GBPL3-TurboID proximity labeling in Arabidopsis thaliana seedlings versus wild-type streptavidin pull-down

GBPL3 is a guanylate-binding protein-like GTPase that sits at the nuclear envelope, at the basket on the nuclear side of the nuclear pore complex. Seedlings carrying GBPL3 fused to TurboID, a promiscuous biotin ligase, under its own promoter were bathed in free biotin so that proteins near the bait were biotinylated, then captured on streptavidin beads and digested on the beads. Non-transgenic wild-type seedlings given the same biotin treatment were processed in parallel, which accounts for naturally biotinylated proteins and proteins that stick to the beads.

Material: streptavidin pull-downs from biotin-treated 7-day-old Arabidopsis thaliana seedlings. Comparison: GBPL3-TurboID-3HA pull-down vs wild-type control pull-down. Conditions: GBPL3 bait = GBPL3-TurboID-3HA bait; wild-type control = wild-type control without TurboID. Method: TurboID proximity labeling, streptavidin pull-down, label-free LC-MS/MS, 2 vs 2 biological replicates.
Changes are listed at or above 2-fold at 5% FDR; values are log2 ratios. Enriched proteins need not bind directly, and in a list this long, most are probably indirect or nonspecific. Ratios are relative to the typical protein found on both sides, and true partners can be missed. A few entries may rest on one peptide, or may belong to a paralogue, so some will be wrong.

Of 1489 proteins compared, 322 were enriched.

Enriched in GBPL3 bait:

| Gene | Description | Log2 ratio | Same direction in | q |
| --- | --- | --- | --- | --- |
| At5g46070 | Guanylate-binding family protein | +7.9 | 2/2 | 8e-07 |
| FREE1 | Protein FREE1 | +7.0 | 2/2 | 8e-07 |
| At1g13930 | Nodulin-related protein 2 | +6.1 | 2/2 | 8e-06 |
| CRWN1 | Protein CROWDED NUCLEI 1 | +5.7 | 2/2 | 2e-05 |
| NUP1 | Nuclear pore complex protein NUP1 | +4.7 | 2/2 | 2e-05 |
| SKIP | SNW/SKI-interacting protein | +4.4 | 2/2 | 2e-05 |
| SMU1 | Suppressor of mec-8 and unc-52 protein homolog 1 | +4.1 | 2/2 | 2e-05 |
| At4g11790 | Pleckstrin homology (PH) domain superfamily protein | +3.9 | 2/2 | 3e-05 |
| RH14 | DEAD-box ATP-dependent RNA helicase 14 | +3.8 | 2/2 | 3e-05 |
| CFIS2 | Pre-mRNA cleavage factor Im 25 kDa subunit 2 | +3.7 | 2/2 | 2e-05 |
| CRWN4 | Protein CROWDED NUCLEI 4 | +3.6 | 2/2 | 3e-05 |
| PRP8A | Pre-mRNA-processing-splicing factor 8A | +3.4 | 2/2 | 2e-05 |
| MTHFR1 | Methylenetetrahydrofolate reductase (NADH) 1 | +3.3 | 2/2 | 4e-05 |
| RRP6L2 | Protein RRP6-like 2 | +3.2 | 2/2 | 3e-05 |
| At1g03280 | Transcription factor TFIIE%2C alpha subunit | +3.2 | 2/2 | 2e-05 |
| PEX22 | Peroxisome biogenesis protein 22 | +3.1 | 2/2 | 3e-05 |
| IMPA4 | Importin subunit alpha-4 | +3.0 | 2/2 | 2e-05 |
| CLO | 110 kDa U5 small nuclear ribonucleoprotein component CLO | +3.0 | 2/2 | 3e-05 |
| SWC4 | SWR1-complex protein 4 | +2.9 | 2/2 | 7e-05 |
| At4g20330 | Transcription initiation factor TFIIE%2C beta subunit | +2.4 | 2/2 | 0.0002 |
| BIP1 | Heat shock 70 kDa protein BIP1 | +2.4 | 2/2 | 0.0001 |
| PRL1 | Protein pleiotropic regulatory locus 1 | +2.4 | 2/2 | 7e-05 |
| BRR2A | DExH-box ATP-dependent RNA helicase DExH12 | +2.3 | 2/2 | 0.0001 |
| BIP2 | Heat shock 70 kDa protein BIP2 | +2.2 | 2/2 | 0.0002 |
| VIK | Serine/threonine-protein kinase VIK | +2.2 | 2/2 | 0.0004 |
| UBP1C | Oligouridylate-binding protein 1C | +2.2 | 2/2 | 0.0001 |
| RBP45C | Polyadenylate-binding protein RBP45C | +2.1 | 2/2 | 0.0002 |
| At1g03140 | splicing factor Prp18 family protein | +2.1 | 2/2 | 0.0002 |
| MOS4 | Pre-mRNA-splicing factor SPF27 homolog | +2.0 | 2/2 | 0.0002 |
| IMPA2 | Importin subunit alpha-2 | +2.0 | 2/2 | 0.0002 |
| FBA8 | Fructose-bisphosphate aldolase 8, cytosolic | +2.0 | 2/2 | 0.0009 |
| PRP19B | Pre-mRNA-processing factor 19 homolog 2 | +1.8 | 2/2 | 0.001 |
| IMPA1 | Importin subunit alpha-1 | +1.8 | 2/2 | 0.0009 |
| PPC2 | Phosphoenolpyruvate carboxylase 2 | +1.7 | 2/2 | 0.0009 |
| At1g04850 | ubiquitin-associated (UBA)/TS-N domain-containing protein | +1.7 | 2/2 | 0.0007 |
| GT-2 | Trihelix transcription factor GT-2 | +1.7 | 2/2 | 0.002 |
| SMD3A | Small nuclear ribonucleoprotein SmD3a | +1.7 | 2/2 | 0.0005 |
| At4g21660 | proline-rich spliceosome-associated (PSP) family protein | +1.6 | 2/2 | 0.002 |
| TFIIS | Transcription elongation factor TFIIS | +1.6 | 2/2 | 0.001 |
| HAT | Zinc finger BED domain-containing protein DAYSLEEPER | +1.6 | 2/2 | 0.002 |
| At5g41770 | crooked neck protein%2C putative / cell cycle protein | +1.6 | 2/2 | 0.001 |
| WLIM2B | LIM domain-containing protein WLIM2b | +1.6 | 2/2 | 0.002 |
| At4g23670 | Polyketide cyclase/dehydrase and lipid transport superfamily protein | +1.5 | 2/2 | 0.008 |
| At4g26130 | cotton fiber protein | +1.4 | 2/2 | 0.003 |
| AT2G34430.1 | light-harvesting chlorophyll-protein complex II subunit B1 | +1.4 | 2/2 | 0.01 |
| RS40 | Serine/arginine-rich splicing factor RS40 | +1.4 | 2/2 | 0.007 |
| FBA5 | Fructose-bisphosphate aldolase 5, cytosolic | +1.4 | 2/2 | 0.03 |
| PP2AB2 | Serine/threonine protein phosphatase 2A 55 kDa regulatory subunit B beta isoform | +1.4 | 2/2 | 0.01 |
| At1g48610 | Putative DNA-binding protein At1g48610 | +1.3 | 2/2 | 0.02 |
| EOL1 | Protein ENHANCER OF LHP1 1 | +1.3 | 2/2 | 0.002 |
| AT5G11170.1 | DEAD/DEAH box RNA helicase family protein | +1.3 | 2/2 | 0.008 |
| CCT8 | T-complex protein 1 subunit theta | +1.3 | 2/2 | 0.007 |
| At1g80930 | MIF4G domain-containing protein / MA3 domain-containing protein | +1.2 | 2/2 | 0.03 |
| AT5G51410.1 | LUC7 N terminus domain-containing protein | +1.2 | 2/2 | 0.007 |
| SPT16 | FACT complex subunit SPT16 | +1.2 | 2/2 | 0.01 |
| LIG1 | DNA ligase 1 | +1.2 | 2/2 | 0.01 |
| MTR4 | DExH-box ATP-dependent RNA helicase DExH9 | +1.2 | 2/2 | 0.007 |
| CYP19-1 | Peptidyl-prolyl cis-trans isomerase CYP19-1 | +1.2 | 2/2 | 0.004 |
| At4g30600 | signal recognition particle receptor alpha subunit family protein | +1.2 | 2/2 | 0.01 |
| BGLU23 | Beta-glucosidase 23 | +1.2 | 2/2 | 0.003 |
| KAB1 | Probable voltage-gated potassium channel subunit beta | +1.2 | 2/2 | 0.01 |
| GSTF8 | Glutathione S-transferase F8, chloroplastic | +1.2 | 2/2 | 0.05 |
| NUCL1 | Nucleolin 1 | +1.1 | 2/2 | 0.01 |
| CAT2 | Catalase-2 | +1.1 | 2/2 | 0.01 |
| CAD9 | Probable cinnamyl alcohol dehydrogenase 9 | +1.1 | 2/2 | 0.02 |
| HAG2 | Histone acetyltransferase type B catalytic subunit | +1.1 | 2/2 | 0.01 |
| CML12 | Calmodulin-like protein 12 | +1.1 | 2/2 | 0.007 |
| DRP1C | Phragmoplastin DRP1C | +1.0 | 2/2 | 0.02 |
| CDC5 | Cell division cycle 5-like protein | +1.0 | 2/2 | 0.01 |
| AT3G47800.1 | Galactose mutarotase-like superfamily protein | +1.0 | 2/2 | 0.01 |
| PRP19A | Pre-mRNA-processing factor 19 homolog 1 | +1.0 | 2/2 | 0.01 |

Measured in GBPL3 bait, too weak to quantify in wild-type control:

| Gene | Protein name | Replicates detected |
| --- | --- | --- |
| At3g26560 | Probable pre-mRNA-splicing factor ATP-dependent RNA helicase DEAH5 | 2/2 |
| LIP5 | Protein HOMOLOG OF MAMMALIAN LYST-INTERACTING PROTEIN 5 | 2/2 |
| HOP1 | Hsp70-Hsp90 organizing protein 1 | 2/2 |
| CRWN3 | Protein CROWDED NUCLEI 3 | 2/2 |
| AT1G74730.1 | transmembrane protein%2C putative (DUF1118) | 2/2 |
| At5g53330 | Ubiquitin-associated/translation elongation factor EF1B protein | 2/2 |
| RRC1 | Protein RRC1 | 2/2 |
| AT5G40490.1 | RNA-binding (RRM/RBD/RNP motifs) family protein | 2/2 |
| At2g20330 | Transducin/WD40 repeat-like superfamily protein | 2/2 |
| LUH | Transcriptional corepressor LEUNIG_HOMOLOG | 2/2 |
| SF1 | Splicing factor-like protein 1 | 2/2 |
| TPL | Protein TOPLESS | 2/2 |
| PRP38 | Pre-mRNA-splicing factor 38 | 2/2 |
| DRT111 | DNA-damage-repair/toleration protein 111 | 2/2 |
| SWAP1 | SUPPRESSOR-OF-WHITE-APRICOT/SURP RNA-binding domain containing protein 1 | 2/2 |
| CYP18-2 | Peptidyl-prolyl cis-trans isomerase CYP18-2 | 2/2 |
| LUG | Transcriptional corepressor LEUNIG | 2/2 |
| ELC | Protein ELC | 2/2 |
| At5g20200 | nucleoporin-like protein | 2/2 |
| KAKU4 | Protein KAKU4 | 2/2 |
| NRP1 | Nodulin-related protein 1 | 2/2 |
| CYP18-1 | Peptidyl-prolyl cis-trans isomerase CYP18-1 | 2/2 |
| SMP2 | Pre-mRNA-splicing factor SLU7-B | 2/2 |
| AT2S2 | 2S seed storage protein 2 | 2/2 |
| At2g25970 | KH domain-containing protein | 2/2 |
| At4g08350 | Putative transcription elongation factor SPT5 homolog 1 | 2/2 |
| VPS37-1 | Vacuolar protein-sorting-associated protein 37 homolog 1 | 2/2 |
| At2g36480 | pre-mRNA cleavage complex 2 Pcf11-like protein | 2/2 |
| UBA1 | Ubiquitin-activating enzyme E1 1 | 2/2 |
| PCFS4 | Polyadenylation and cleavage factor homolog 4 | 2/2 |
| SEU | Transcriptional corepressor SEUSS | 2/2 |
| NUP50A | Nuclear pore complex protein NUP50A | 2/2 |
| CYP65 | Peptidyl-prolyl cis-trans isomerase CYP65 | 2/2 |
| At1g18660 | zinc finger (C3HC4-type RING finger) family protein | 2/2 |
| At4g12640 | RNA recognition motif (RRM)-containing protein | 2/2 |
| At2g41020 | WW domain-containing protein | 2/2 |
| At5g15810 | tRNA (guanine(26)-N(2))-dimethyltransferase 1 | 2/2 |
| CRT3 | Calreticulin-3 | 2/2 |
| LHCB3 | Chlorophyll a-b binding protein 3, chloroplastic | 2/2 |
| KNAT3 | Homeobox protein knotted-1-like 3 | 2/2 |
| SMT1 | Cycloartenol-C-24-methyltransferase | 2/2 |
| CYS1 | Cysteine proteinase inhibitor 1 | 2/2 |
| VPS37-2 | Vacuolar protein-sorting-associated protein 37 homolog 2 | 2/2 |
| AFPH2 | AFP homolog 2 | 2/2 |
| MOS2 | Protein MOS2 | 2/2 |
| CSU2 | Protein COP1 SUPPRESSOR 2 | 2/2 |
| KIN2 | Stress-induced protein KIN2 | 2/2 |
| RH24 | DEAD-box ATP-dependent RNA helicase 24 | 2/2 |
| BHLH128 | Transcription factor bHLH128 | 2/2 |
| At1g13190 | RNA-binding (RRM/RBD/RNP motifs) family protein | 2/2 |
| SSRP1 | FACT complex subunit SSRP1 | 2/2 |
| ARR1 | Two-component response regulator ARR1 | 2/2 |
| AL2 | PHD finger protein ALFIN-LIKE 2 | 2/2 |
| SUN1 | SUN domain-containing protein 1 | 2/2 |
| BPA1 | Binding partner of ACD11 1 | 2/2 |
| FPA | Flowering time control protein FPA | 2/2 |
| GSL-OH | Probable 2-oxoacid dependent dioxygenase | 2/2 |
| At1g14650 | Probable splicing factor 3A subunit 1 | 2/2 |
| At5g64130 | cAMP-regulated phosphoprotein 19-related protein | 2/2 |
| SUA | SUPPRESSOR OF ABI3-5 | 2/2 |
| FIP37 | FKBP12-interacting protein of 37 kDa | 2/2 |
| TPR4 | Topless-related protein 4 | 2/2 |
| At4g28400 | Probable protein phosphatase 2C 58 | 2/2 |
| At2g19270 | mitotic checkpoint protein PRCC-carboxy-term protein | 2/2 |
| ARS1 | Protein ABA AND ROS SENSITIVE 1 | 2/2 |
| CPL3 | RNA polymerase II C-terminal domain phosphatase-like 3 | 2/2 |
| At1g68185 | Ubiquitin-like superfamily protein | 2/2 |
| At2g32600 | hydroxyproline-rich glycoprotein family protein | 2/2 |
| At5g30490 | craniofacial development-like protein | 2/2 |
| At1g73350 | ankyrin repeat protein | 2/2 |
| CSU1 | E3 ubiquitin-protein ligase CSU1 | 2/2 |
| PAL2 | Phenylalanine ammonia-lyase 2 | 2/2 |
| CPL2 | RNA polymerase II C-terminal domain phosphatase-like 2 | 2/2 |
| RZ1C | Glycine-rich RNA-binding protein RZ1C | 2/2 |
| LDL3 | Lysine-specific histone demethylase 1 homolog 3 | 2/2 |
| MTB | N6-adenosine-methyltransferase non-catalytic subunit MTB | 2/2 |
| TPR2 | Topless-related protein 2 | 2/2 |
| TAF4B | Transcription initiation factor TFIID subunit 4b | 2/2 |
| CYP57 | Peptidyl-prolyl cis-trans isomerase CYP57 | 2/2 |
| At1g10580 | Transducin/WD40 repeat-like superfamily protein | 2/2 |
| MTA | N(6)-adenosine-methyltransferase MT-A70-like | 2/2 |
| TIC | Protein TIME FOR COFFEE | 2/2 |
| At5g02890 | HXXXD-type acyl-transferase family protein | 2/2 |
| At4g39680 | SAP domain-containing protein | 2/2 |
| At4g20440 | small nuclear ribonucleoprotein associated protein B | 2/2 |
| RBR1 | Retinoblastoma-related protein 1 | 2/2 |
| LST8-1 | Target of rapamycin complex subunit LST8-1 | 2/2 |
| ILP1 | Transcriptional repressor ILP1 | 2/2 |
| RBP47B' | Polyadenylate-binding protein RBP47B' | 2/2 |
| DSPTP1B | Dual specificity protein phosphatase 1B | 2/2 |
| RPA1A | Replication protein A 70 kDa DNA-binding subunit A | 2/2 |
| At3g52120 | SURP and G-patch domain-containing protein 1-like protein | 2/2 |
| LWD1 | WD repeat-containing protein LWD1 | 2/2 |
| HAM1 | Histone acetyltransferase of the MYST family 1 | 2/2 |
| At2g27285 | nuclear speckle splicing regulatory-like protein (DUF2040) | 2/2 |
| At3g07790 | DGCR14-like protein | 2/2 |
| RAP74 | Transcription initiation factor IIF subunit alpha | 2/2 |
| SMP1 | Pre-mRNA-splicing factor SLU7-A | 2/2 |
| U2A' | U2 small nuclear ribonucleoprotein A' | 2/2 |
| PAIPP2 | Protein PARALOG OF AIPP2 | 2/2 |
| SAC3A | SAC3 family protein A | 2/2 |
| AT1G73840.1 | hydroxyproline-rich glycoprotein family protein | 2/2 |
| At3g08780 | BRISC complex subunit Abro1-like protein | 2/2 |
| At5g11500 | coiled-coil protein | 2/2 |
| HIPP06 | Heavy metal-associated isoprenylated plant protein 6 | 2/2 |
| At5g03660 | transcriptional activator (DUF662) | 2/2 |
| ZHD9 | Zinc-finger homeodomain protein 9 | 2/2 |
| ESP3 | Pre-mRNA-splicing factor ATP-dependent RNA helicase DEAH1 | 2/2 |
| AT1G31870.1 | pre-mRNA-splicing factor of RES complex protein | 2/2 |
| TRN1 | Transportin-1 | 2/2 |
| SOT11 | Cytosolic sulfotransferase 11 | 2/2 |
| At4g04614 | At4g04614 | 2/2 |
| At5g25080 | Sas10/Utp3/C1D family | 2/2 |
| At5g47790 | Protein phosphatase 1 regulatory inhibitor subunit PPP1R8 homolog | 2/2 |
| GSDA | Guanosine deaminase | 2/2 |
| SWO1 | Protein SWOLLEN 1 | 2/2 |
| XRN3 | 5'-3' exoribonuclease 3 | 2/2 |
| BLH4 | BEL1-like homeodomain protein 4 | 2/2 |
| MSI1 | Histone-binding protein MSI1 | 2/2 |
| RS31 | Serine/arginine-rich splicing factor RS31 | 2/2 |
| AT5G01400.3 | HEAT repeat-containing protein | 2/2 |
| TIP41L | TIP41-like protein | 2/2 |
| RPA2B | Replication protein A 32 kDa subunit B | 2/2 |
| TPR1 | Topless-related protein 1 | 2/2 |
| AL6 | PHD finger protein ALFIN-LIKE 6 | 2/2 |
| At5g22040 | ubiquitin carboxyl-terminal hydrolase | 2/2 |
| At1g19480 | DNA glycosylase superfamily protein | 2/2 |
| STIPL1 | Septin and tuftelin-interacting protein 1 homolog 1 | 2/2 |
| AT3G48050.1 | protein SUO | 2/2 |
| At5g13590 | Uncharacterized protein | 2/2 |
| NUP50B | Nuclear pore complex protein NUP50B | 2/2 |
| CYP59 | Peptidyl-prolyl cis-trans isomerase CYP59 | 2/2 |
| CLPS3 | Protein CLP1 homolog | 2/2 |
| At1g75510 | Transcription initiation factor IIF%2C beta subunit | 2/2 |
| RDM3 | Protein RNA-directed DNA methylation 3 | 2/2 |
| At2g02160 | Zinc finger CCCH domain-containing protein 17 | 2/2 |
| UBA2 | Ubiquitin-activating enzyme E1 2 | 2/2 |
| At3g12640 | RNA binding (RRM/RBD/RNP motifs) family protein | 2/2 |
| UGGT | UDP-glucose:glycoprotein glucosyltransferase | 2/2 |
| At4g22360 | SWIB complex BAF60b domain-containing protein | 2/2 |
| CSTF77 | Cleavage stimulation factor subunit 77 | 2/2 |
| BHLH3 | Transcription factor bHLH3 | 2/2 |
| AT2G17930.1 | Phosphatidylinositol 3- and 4-kinase family protein with FAT domain-containing protein | 2/2 |
| SUN2 | SUN domain-containing protein 2 | 2/2 |
| ARR2 | Two-component response regulator ARR2 | 2/2 |
| At2g38770 | P-loop containing nucleoside triphosphate hydrolases superfamily protein | 2/2 |
| TPR3 | Topless-related protein 3 | 2/2 |
| AT3G55200.1 | Cleavage and polyadenylation specificity factor (CPSF) A subunit protein | 2/2 |
| HAC1 | Histone acetyltransferase HAC1 | 2/2 |
| NAI2 | TSA1-like protein | 2/2 |
| CBP20 | Nuclear cap-binding protein subunit 2 | 2/2 |
| AT5G43630.1 | zinc knuckle (CCHC-type) family protein | 2/2 |
| MBD2 | Methyl-CpG-binding domain-containing protein 2 | 2/2 |
| At5g38840 | SMAD/FHA domain-containing protein | 2/2 |
| At1g07360 | Zinc finger CCCH domain-containing protein 4 | 2/2 |
| RCF3 | RNA-binding KH domain-containing protein RCF3 | 2/2 |
| TAF14B | Transcription initiation factor TFIID subunit 14b | 2/2 |
| At2g20550 | HSP40/DnaJ peptide-binding protein | 2/2 |
| ERCC1 | DNA excision repair protein ERCC-1 | 2/2 |
| SPR1 | Protein SPIRAL1 | 2/2 |
| FCA | Flowering time control protein FCA | 2/2 |
| HOL1 | Thiocyanate methyltransferase 1 | 2/2 |
| MED16 | Mediator of RNA polymerase II transcription subunit 16 | 2/2 |
| DOT2 | SART-1 family protein DOT2 | 2/2 |
| PHL | Protein PHYTOCHROME-DEPENDENT LATE-FLOWERING | 2/2 |
| At2g18510 | RNA-binding (RRM/RBD/RNP motifs) family protein | 2/2 |
| At1g56220 | Dormancy-associated protein homolog 3 | 2/2 |
| CID7 | Polyadenylate-binding protein-interacting protein 7 | 2/2 |
| HOS15 | WD40 repeat-containing protein HOS15 | 2/2 |
| WAPL1 | Wings apart-like protein 1 | 2/2 |
| XCT | Protein XAP5 CIRCADIAN TIMEKEEPER | 2/2 |
| At3g03140 | Tudor/PWWP/MBT superfamily protein | 2/2 |
| CPL1 | RNA polymerase II C-terminal domain phosphatase-like 1 | 2/2 |
| At5g47430 | E3 ubiquitin ligase PQT3-like | 2/2 |
| At1g58270 | TRAF-like family protein | 2/2 |
| UNE12 | Transcription factor UNE12 | 2/2 |
| UBP14 | Ubiquitin carboxyl-terminal hydrolase 14 | 2/2 |
| At3g27700 | Zinc finger CCCH domain-containing protein 41 | 2/2 |
| At1g01350 | Zinc finger CCCH domain-containing protein 1 | 2/2 |
| SHM7 | Serine hydroxymethyltransferase 7 | 2/2 |
| SWI3D | SWI/SNF complex subunit SWI3D | 2/2 |
| HSFB2B | Heat stress transcription factor B-2b | 2/2 |
| At1g13690 | (thale cress) hypothetical protein | 2/2 |
| At3g56720 | pre-mRNA-splicing factor | 2/2 |
| SWI3C | SWI/SNF complex subunit SWI3C | 2/2 |
| RAE1 | Protein RAE1 | 2/2 |
| At5g28740 | Tetratricopeptide repeat (TPR)-like superfamily protein | 2/2 |
| GLB3 | Two-on-two hemoglobin-3 | 2/2 |
| At1g70180 | Sterile alpha motif (SAM) domain-containing protein | 2/2 |
| AT3G13200.1 | Cwf15 / Cwc15 cell cycle control family protein | 2/2 |
| At1g04000 | F21M11.6 protein | 2/2 |
| At3g02320 | tRNA (guanine(26)-N(2))-dimethyltransferase 2 | 2/2 |
| PAPS1 | Nuclear poly(A) polymerase 1 | 2/2 |
| FGT1 | Protein FORGETTER 1 | 2/2 |
| PUX1 | Plant UBX domain-containing protein 1 | 2/2 |
| ESD4 | Ubiquitin-like-specific protease ESD4 | 2/2 |
| At5g12410 | THUMP domain-containing protein | 2/2 |
| PAL1 | Phenylalanine ammonia-lyase 1 | 2/2 |
| BHLH80 | Transcription factor bHLH80 | 2/2 |
| rps12-A | Small ribosomal subunit protein uS12cz/uS12cy | 2/2 |
| SCL30A | Serine/arginine-rich SC35-like splicing factor SCL30A | 2/2 |
| TAF12B | Transcription initiation factor TFIID subunit 12b | 2/2 |
| GBF1 | G-box-binding factor 1 | 2/2 |
| ARID4 | AT-rich interactive domain-containing protein 4 | 2/2 |
| ABH1 | Nuclear cap-binding protein subunit 1 | 2/2 |
| At2g19880 | Nucleotide-diphospho-sugar transferases superfamily protein | 2/2 |
| ARP7 | Actin-related protein 7 | 2/2 |
| TRZ3 | tRNase Z TRZ3, mitochondrial | 2/2 |
| psaA | Photosystem I P700 chlorophyll a apoprotein A1 | 2/2 |
| At1g48950 | C3HC zinc finger-like protein | 2/2 |
| ELCL | Protein ELC-like | 2/2 |
| CSTF64 | Cleavage stimulating factor 64 | 2/2 |
| AT1G03230.1 | Eukaryotic aspartyl protease family protein | 2/2 |
| At5g09390 | CD2-binding protein-like protein | 2/2 |
| ARF8 | Auxin response factor 8 | 2/2 |
| At1g43690 | ubiquitin interaction motif-containing protein | 2/2 |
| At1g19880 | Regulator of chromosome condensation (RCC1) family protein | 2/2 |
| ARID3 | AT-rich interactive domain-containing protein 3 | 2/2 |
| SNL2 | Paired amphipathic helix protein Sin3-like 2 | 2/2 |
| UBP12 | Ubiquitin C-terminal hydrolase 12 | 2/2 |
| At1g20670 | DNA-binding bromodomain-containing protein | 2/2 |
| At4g27450 | aluminum induced protein with YGL and LRDR motifs | 2/2 |
| ZOP1 | Zinc finger protein ZOP1 | 2/2 |
| TAF5 | Transcription initiation factor TFIID subunit 5 | 2/2 |
| HDA19 | Histone deacetylase 19 | 2/2 |
| RNU1 | U1 small nuclear ribonucleoprotein 70 kDa | 2/2 |
| At5g17510 | mediator of RNA polymerase II transcription subunit-like protein | 2/2 |
| At5g07030 | Eukaryotic aspartyl protease family protein | 2/2 |
| HAG1 | Histone acetyltransferase GCN5 | 2/2 |
| PPOX2 | Protoporphyrinogen oxidase 2, chloroplastic/mitochondrial | 2/2 |
| SLK1 | Probable transcriptional regulator SLK1 | 2/2 |
| OBAP2A | Oil body-associated protein 2A | 2/2 |
| At1g24050 | RNA-processing%2C Lsm domain-containing protein | 2/2 |
| SLK2 | Probable transcriptional regulator SLK2 | 2/2 |
| LFR | Armadillo repeat-containing protein LFR | 2/2 |
| JAL34 | Jacalin-related lectin 34 | 2/2 |
| AL3 | PHD finger protein ALFIN-LIKE 3 | 2/2 |
| CHR28 | Helicase-like transcription factor CHR28 | 2/2 |
| At5g27670 | Probable histone H2A.5 | 2/2 |
| AT4G29520.1 | nucleophosmin | 2/2 |
| HUB1 | E3 ubiquitin-protein ligase BRE1-like 1 | 2/2 |
| AT3G12480.1 | nuclear factor Y%2C subunit C11 | 2/2 |
| RABA1B | Ras-related protein RABA1b | 2/2 |
| AT4G16330.2 | 2-oxoglutarate (2OG) and Fe(II)-dependent oxygenase superfamily protein | 2/2 |
| AT1G67580.1 | Protein kinase superfamily protein | 2/2 |
| At3g18790 | pre-mRNA-splicing factor ISY1-like protein | 2/2 |
| PPC3-1.2 | Probable protein phosphatase 2C 20 | 2/2 |
| RSA1 | Protein SHORT ROOT IN SALT MEDIUM 1 | 2/2 |
| At1g24290 | AAA-type ATPase family protein | 2/2 |
| UBP26 | Ubiquitin carboxyl-terminal hydrolase 26 | 2/2 |
| RH40 | DEAD-box ATP-dependent RNA helicase 40 | 2/2 |

GBPL3 itself (At5g46070) heads the list, and also enriched are the nucleoskeleton proteins CROWDED NUCLEI 1, 3 and 4 and the basket nucleoporin NUP1. Much of the rest is spliceosome machinery (PRP8A, BRR2A, SKIP, PRL1, SMU1, CLO), along with TFIIE subunits and the TOPLESS and LEUNIG_HOMOLOG corepressors. Proximity labeling marks neighbours within a short radius, not necessarily direct binders, and abundant proteins with modest enrichment may reflect background labeling.